**PC 20:3_22:6**

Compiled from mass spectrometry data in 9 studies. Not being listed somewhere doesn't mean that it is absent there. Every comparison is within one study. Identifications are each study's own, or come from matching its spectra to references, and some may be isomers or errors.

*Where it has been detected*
heart (Mus musculus) — 3 studies
liver (Mus musculus) — 2 studies
skeletal muscle (Danio rerio) — 1 study
superior frontal grey matter (Homo sapiens) — 1 study
superior frontal white matter (Homo sapiens) — 1 study
superior parietal grey matter (Homo sapiens) — 1 study
superior parietal white matter (Homo sapiens) — 1 study
MIA PaCa-2 cells (Homo sapiens) — 1 study
eye (Mus musculus) — 1 study

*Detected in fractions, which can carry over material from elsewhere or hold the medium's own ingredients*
heart, mitochondria (Mus musculus) — 1 study

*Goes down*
Fads2 knockout vs wild type — eye of 8-10 week old male C57BL/6J mice — 3.1-fold (n=3)
VLCAD knockout vs wild type, both on high-fat diet and fasted — hearts of seven-month-old male mice on a high-fat diet, fasted 24 h — 2.6-fold (n=10)